## Rpn1 Dolichyl-diphosphooligosaccharide--protein glycosyltransferase subunit 1, Mesocricetus auratus

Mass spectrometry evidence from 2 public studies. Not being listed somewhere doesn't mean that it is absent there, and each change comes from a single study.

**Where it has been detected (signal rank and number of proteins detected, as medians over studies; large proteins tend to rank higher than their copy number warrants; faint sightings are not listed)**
• BHK-21 cells: #39 of 7000 (1 study)
• inferior colliculus: #660 of 5000 (1 study)

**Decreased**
• 4 °C cold exposure vs 37 °C [hamster BHK-21 fibroblast cells]: 1.6x (n=4)